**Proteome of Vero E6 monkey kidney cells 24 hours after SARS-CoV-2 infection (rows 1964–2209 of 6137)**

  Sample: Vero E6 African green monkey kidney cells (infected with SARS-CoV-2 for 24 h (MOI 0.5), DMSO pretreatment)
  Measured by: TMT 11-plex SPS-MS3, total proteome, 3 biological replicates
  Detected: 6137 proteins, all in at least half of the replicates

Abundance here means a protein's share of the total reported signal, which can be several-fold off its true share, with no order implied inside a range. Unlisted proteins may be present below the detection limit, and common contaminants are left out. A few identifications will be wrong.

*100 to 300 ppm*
LRRcap domain-containing protein (A0A0D9R0K9); Multifunctional methyltransferase subunit TRM112-like protein (A0A0D9R4B8); Small ribosomal subunit protein uS8 (A0A0D9R6H5); Ribosomal protein L7 like 1 (A0A0D9RGD7); Proline rich coiled-coil 2C (A0A0D9RGT8); Cytochrome c oxidase subunit 7A2-like, mitochondrial (A0A0D9RJK8); Argininosuccinate synthase (A0A0D9RVN8); Ras-related protein Rab (A0A0D9RX45); SERPIN domain-containing protein (A0A0D9S037); Methyltransf_25 domain-containing protein (A0A0D9S3Y0); Prohibitin (A0A0D9S405); RRM domain-containing protein (A0A0D9S940); Ribosomal protein L37 (A0A0D9S9G7); Ribosome biogenesis protein NSA2 homolog (A0A0D9SAW6); Ribosomal_L6e_N domain-containing protein (A0A0D9SBZ3); Large ribosomal subunit protein eL21 (A0A0D9SCE0); Aminoadipate-semialdehyde dehydrogenase-phosphopantetheinyl transferase (AASDHPPT); Acyl-CoA dehydrogenase short chain (ACADS); ArfGAP with coiled-coil, ankyrin repeat and PH domains 2 (ACAP2); Acyl-CoA synthetase short chain family member 2 (ACSS2); ADAM metallopeptidase domain 10 (ADAM10); Adhesion G protein-coupled receptor G6 (ADGRG6); Adenylosuccinate synthetase isozyme 2 (ADSS); Adenylosuccinate synthetase isozyme 1 (ADSSL1); Aspartylglucosaminidase (AGA).
Argonaute RISC component 1 (AGO1); Protein argonaute-2 (AGO2); Activator of HSP90 ATPase activity 1 (AHSA1); Axin interactor, dorsalization associated (AIDA); A-kinase anchoring protein 1 (AKAP1); A-kinase anchoring protein 9 (AKAP9); Aldo-keto reductase family 7 like (gene/pseudogene) (AKR7L); Aldedh domain-containing protein (ALDH2); Ankyrin repeat and MYND domain containing 2 (ANKMY2); AP-2 complex subunit alpha (AP2A2); AP complex subunit sigma (AP3S1); Apolipoprotein B mRNA editing enzyme catalytic subunit 3G (APOBEC3G); Armadillo like helical domain containing 3 (ARMH3); Autophagy-related protein 3 (ATG3); V-type proton ATPase subunit (ATP6V0D1); Ataxin 2 (ATXN2); BAI1 associated protein 2 (BAIAP2); BCL2 apoptosis regulator (BCL2); Baculoviral IAP repeat containing 6 (BIRC6); Queuosine salvage protein (C9orf64); Carbonic anhydrase 2 (CA2); Calmodulin regulated spectrin associated protein 1 (CAMSAP1); Cysteinyl-tRNA synthetase 2, mitochondrial (CARS2); Carbonyl reductase 4 (CBR4); Coiled-coil domain containing 50 (CCDC50).
Coiled-coil domain containing 91 (CCDC91); Cell division cycle 73 (CDC73); CDV3 homolog (CDV3); Cingulin like 1 (CGNL1); Charged multivesicular body protein 6 (CHMP6); Cell proliferation regulating inhibitor of protein phosphatase 2A (CIP2A); Chloride nucleotide-sensitive channel 1A (CLNS1A); Component of oligomeric golgi complex 7 (COG7); Coronin (CORO1B); Cleavage and polyadenylation specific factor 3 (CPSF3); Cellular retinoic acid binding protein 1 (CRABP1); cAMP responsive element binding protein 1 (CREB1); LIM zinc-binding domain-containing protein (CRIP1); Cysteine rich protein 2 (CRIP2); Cleavage stimulation factor subunit 2 tau variant (CSTF2T); C-terminal binding protein 1 (CTBP1); DAZ associated protein 1 (DAZAP1); dCMP deaminase (DCTD); Dicarbonyl and L-xylulose reductase (DCXR); DEAD-box helicase 27 (DDX27); RNA helicase (DDX31); DEAD-box helicase 47 (DDX47); DEAD-box helicase 51 (DDX51); Deoxyribose-phosphate aldolase (DERA); DEAH-box helicase 16 (DHX16).
DNA replication and sister chromatid cohesion 1 (DSCC1); Dual specificity tyrosine phosphorylation regulated kinase 1A (DYRK1A); Enoyl-CoA hydratase, short chain 1 (ECHS1); EH domain containing 2 (EHD2); Eukaryotic translation initiation factor 3 subunit F (EIF3F); Eukaryotic translation initiation factor 3 subunit L (EIF3L); Elongin A (ELOA); Elongator complex protein 1 (ELP1); EGF domain specific O-linked N-acetylglucosamine transferase (EOGT); EPH receptor B2 (EPHB2); Epidermal growth factor receptor pathway substrate 8 (EPS8); ERCC excision repair 5, endonuclease (ERCC5); ER lipid raft associated 2 (ERLIN2); Exocyst complex component 3 (EXOC3); Family with sequence similarity 120A (FAM120A); Phenylalanyl-tRNA synthetase subunit alpha (FARSA); FAT atypical cadherin 1 (FAT1); FLYWCH family member 2 (FLYWCH2); Formin like 3 (FMNL3); Formin binding protein 1 (FNBP1); FTO alpha-ketoglutarate dependent dioxygenase (FTO); FUS RNA binding protein (FUS); UDP-glucose 4-epimerase (GALE); Polypeptide N-acetylgalactosaminyltransferase (GALNT7); Gamma-glutamyl carboxylase (GGCX).
PDZ domain-containing protein (GOPC); Golgi SNAP receptor complex member 2 (GOSR2); G protein-coupled receptor kinase (GRK2); General transcription factor IIIC subunit 1 (GTF3C1); Glycogen [starch] synthase (GYS1); Holocarboxylase synthetase (HLCS); 3-hydroxy-3-methylglutaryl coenzyme A synthase (HMGCS1); Isoleucyl-tRNA synthetase 2, mitochondrial (IARS2); Isocitrate dehydrogenase (IDH3B); IK cytokine (IK); ILK associated serine/threonine phosphatase (ILKAP); IMP U3 small nucleolar ribonucleoprotein 4 (IMP4); Inosine-5'-monophosphate dehydrogenase (IMPDH1); Integrator complex subunit 6 (INTS6); E3 ubiquitin-protein ligase (ITCH); Jupiter microtubule associated homolog 1 (JPT1); Kelch repeat and BTB domain containing 2 (KBTBD2); Lysine demethylase 3B (KDM3B); LIM and SH3 protein 1 (LASP1); Legumain (LGMN); Protein lin-7 homolog (LIN7C); Leucine rich repeats and calponin homology domain containing 3 (LRCH3); LDL receptor related protein 1 (LRP1); U6 snRNA-associated Sm-like protein LSm4 (LSM4); LSM6 homolog, U6 small nuclear RNA and mRNA degradation associated (LSM6).
LSM7 homolog, U6 small nuclear RNA and mRNA degradation associated (LSM7); Mitogen-activated protein kinase kinase kinase kinase 4 (MAP4K4); MAP7 domain containing 3 (MAP7D3); Methyl-CpG binding domain protein 1 (MBD1); Mesoderm development LRP chaperone (MESD); MIER1 transcriptional regulator (MIER1); Meiosis regulator for oocyte development (MIOS); Methylmalonyl-CoA mutase (MMUT); MON2 homolog, regulator of endosome-to-Golgi trafficking (MON2); Multiple PDZ domain crumbs cell polarity complex component (MPDZ); Sulfurtransferase (MPST); Mitochondrial ribosomal protein L2 (MRPL2); Mitochondrial ribosomal protein L21 (MRPL21); Myeloid differentiation primary response protein MyD88 (MYD88); Myosin VI (MYO6); Nucleosome assembly protein 1 like 1 (NAP1L1); Nucleosome assembly protein 1 like 4 (NAP1L4); Nuclear cap-binding protein subunit 2 (NCBP2); Nuclear receptor corepressor 2 (NCOR2); NADH:ubiquinone oxidoreductase subunit B3 (NDUFB3); NADH:ubiquinone oxidoreductase core subunit S8 (NDUFS8); NADH dehydrogenase [ubiquinone] flavoprotein 1, mitochondrial (NDUFV1); NADH:ubiquinone oxidoreductase subunit V3 (NDUFV3); Neudesin neurotrophic factor (NENF); NmrA like redox sensor 1 (NMRAL1).
NOPS domain-containing protein (NONO); Nardilysin convertase (NRDC); NSFL1 cofactor (NSFL1C); NOP2/Sun RNA methyltransferase 5 (NSUN5); Negative regulator of ubiquitin like proteins 1 (NUB1); Nucleoporin 210 (NUP210); Nucleolar and spindle associated protein 1 (NUSAP1); Optineurin (OPTN); Oxysterol-binding protein (OSBP); 3'-phosphoadenosine 5'-phosphosulfate synthase 2 (PAPSS2); Phosphoenolpyruvate carboxykinase 2, mitochondrial (PCK2); Dihydrolipoamide acetyltransferase component of pyruvate dehydrogenase complex (PDHX); Proline, glutamate and leucine rich protein 1 (PELP1); Peroxisomal biogenesis factor 3 (PEX3); Phosphatase and actin regulator (PHACTR4); Phosphorylase b kinase regulatory subunit (PHKB); PIN2 (TERF1) interacting telomerase inhibitor 1 (PINX1); Pirin (PIR); Phosphoinositide phospholipase C (PLCD1); Pinin, desmosome associated protein (PNN); Peter pan homolog (PPAN); Serine/threonine-protein phosphatase 2A 56 kDa regulatory subunit (PPP2R5E); Peroxiredoxin 2 (PRDX2); Peroxiredoxin 6 (PRDX6); Proteasome subunit beta (PSMB2).
Proteasome subunit beta (PSMB5); Proteasome 26S subunit, ATPase 6 (PSMC6); Tyrosine-protein phosphatase non-receptor type (PTPN1); Pumilio RNA binding family member 3 (PUM3); Pyrroline-5-carboxylate reductase (PYCR3); RAB35, member RAS oncogene family (RAB35); RAB GTPase activating protein 1 (RABGAP1); Geranylgeranyl transferase type-2 subunit beta (RABGGTB); RAS p21 protein activator 1 (RASA1); RNA binding motif protein 34 (RBM34); Ring finger and CCCH-type domains 1 (RC3H1); Receptor expression-enhancing protein (REEP5); Riboflavin kinase (RFK); Ras homolog family member G (RHOG); Replication protein A2 (RPA2); Ribosomal protein S19 binding protein 1 (RPS19BP1); Ribosomal_S10 domain-containing protein (RPS20); RAS related 2 (RRAS2); Replication termination factor 2 (RTF2); Protein S100 (S100A1); Protein S100 (S100A2); Scaffold attachment factor B (SAFB); Scavenger receptor class B member 2 (SCARB2); Carboxypeptidase (SCPEP1); Syndecan (SDC4).
Protein transport protein Sec61 subunit beta (SEC61B); SEC63 homolog, protein translocation regulator (SEC63); Mitochondrial dicarboxylate carrier (SLC25A10); Solute carrier family 25 member 4 (SLC25A4); Solute carrier family 39 member 10 (SLC39A10); Solute carrier family 39 member 7 (SLC39A7); Mothers against decapentaplegic homolog (SMAD4); Small nuclear ribonucleoprotein U5 subunit 40 (SNRNP40); Small nuclear ribonucleoprotein-associated protein (SNRPN); Spindlin 1 (SPIN1); Sepiapterin reductase (SPR); StAR related lipid transfer domain containing 13 (STARD13); Starch binding domain 1 (STBD1); Striatin (STRN); Surfeit 2 (SURF2); SUZ12 polycomb repressive complex 2 subunit (SUZ12); Transport and golgi organization 6 homolog (TANGO6); Transcription activation suppressor (TASOR); Transcription factor 25 (TCF25); Transcription factor CP2 (TFCP2); TP53 induced glycolysis regulatory phosphatase (TIGAR); TLE family member 4, transcriptional corepressor (TLE4); Transmembrane protein 263 (TMEM263); Transmembrane protein 70 (TMEM70); Thymosin beta (TMSB15A).
Tensin 1 (TNS1); TOX high mobility group box family member 4 (TOX4); Phostensin domain-containing protein (TPRN); Elongation factor Ts, mitochondrial (TSFM); Tetratricopeptide repeat domain 27 (TTC27); Thioredoxin 2 (TXN2); Ubiquilin 2 (UBQLN2); E3 ubiquitin-protein ligase (UBR1); Ubiquinol-cytochrome c reductase complex assembly factor 1 (UQCC1); Ubiquinol-cytochrome c reductase core protein 1 (UQCRC1); Uroporphyrinogen decarboxylase (UROD); Vacuolar protein sorting-associated protein 16 homolog (VPS16); Vacuolar protein sorting 45 homolog (VPS45); VRK serine/threonine kinase 1 (VRK1); WD repeat and HMG-box DNA binding protein 1 (WDHD1); WD repeat domain 74 (WDR74); Y-box binding protein 3 (YBX3); YLP motif containing 1 (YLPM1); Zinc finger CCCH-type containing 14 (ZC3H14); Zinc finger CCCH-type containing 4 (ZC3H4); Zinc finger matrin-type 2 (ZMAT2).